**CHLRE_16g650600v5 Tyrosine-protein kinase ephrin type A/B receptor-like domain-containing protein, Chlamydomonas reinhardtii**

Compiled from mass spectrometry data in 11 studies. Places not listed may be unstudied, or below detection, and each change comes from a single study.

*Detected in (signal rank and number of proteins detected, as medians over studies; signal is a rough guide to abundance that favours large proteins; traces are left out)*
cultured cells — #740 of 3100 (8 studies, middle half 610 to 980)

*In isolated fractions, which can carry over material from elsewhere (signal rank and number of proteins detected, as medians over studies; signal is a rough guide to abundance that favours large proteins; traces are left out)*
cilia — #7 of 1100 (1 study)
cultured cells, cilia — #21 of 820 (1 study)
cultured cells, membranes — #360 of 1800 (1 study)

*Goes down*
CP12 deletion vs wild type, at high CO2 [Chlamydomonas reinhardtii CC-4349 cells grown photoautotrophically]: 6.3-fold (n=6)